# C8orf33 Chromosome 8 open reading frame 33 in Chlorocebus sabaeus

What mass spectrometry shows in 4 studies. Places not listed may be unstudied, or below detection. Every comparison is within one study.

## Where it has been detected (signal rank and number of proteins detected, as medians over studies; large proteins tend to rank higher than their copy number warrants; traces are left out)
* Vero E6 cells (Chlorocebus sabaeus with Severe acute respiratory syndrome coronavirus 2) | no. 2800 of 4400 (3 studies, 2200 to 4200)
* COS-7 cells | no. 3800 of 7900 (1 study)
* Vero E6 cells | no. 3200 of 5100 (2 studies, 2200 to 4200)